**C36C5.5 – T20D4.11-like domain-containing protein, Caenorhabditis elegans**

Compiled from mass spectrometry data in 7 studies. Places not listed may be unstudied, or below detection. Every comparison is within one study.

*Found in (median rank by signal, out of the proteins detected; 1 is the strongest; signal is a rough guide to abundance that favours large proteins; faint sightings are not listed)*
- whole animal | rank 1200 of 2200 (1 study)
- adult worm | rank 1200 of 1900 (1 study)
- whole organism | rank 3000 of 4500 (1 study)
- young adult | rank 3400 of 4900 (1 study)

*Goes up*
- single whole adult Caenorhabditis elegans worms; adult day 10 vs adult day 1: 3-fold (n=10)
- single whole adult Caenorhabditis elegans worms; adult day 5 vs adult day 1: 3.6-fold (n=11)
- whole adult C. elegans worms; day 5 vs day 1 of adulthood, wild type: 2-fold (n=4)
- whole adult C. elegans worms; day 15 vs day 1 of adulthood, wild type: 3.5-fold (n=4)
- whole adult Caenorhabditis elegans worms fed E. coli HT115; tif-1A RNAi vs control RNAi at adult day 12: 2.4-fold (n=5)

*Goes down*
- single whole aged Caenorhabditis elegans worms; mobility class C vs mobility class B: 2.1-fold (n=10)
- whole Caenorhabditis elegans worms; ufd-3 mutant vs wild type: 3.9-fold (n=3)
- whole adult C. elegans worms; daf-2(e1370) vs wild type, both at day 15 of adulthood: 1.9-fold (n=4)
- whole adult Caenorhabditis elegans worms fed E. coli HT115; ncl-1 RNAi vs control RNAi at adult day 2: 2.8-fold (n=5)
- whole adult Caenorhabditis elegans worms fed E. coli HT115; ncl-1 RNAi vs control RNAi at adult day 6: 2.5-fold (n=5)
- whole adult Caenorhabditis elegans worms fed E. coli HT115; ncl-1 RNAi vs control RNAi at adult day 12: 2.3-fold (n=5)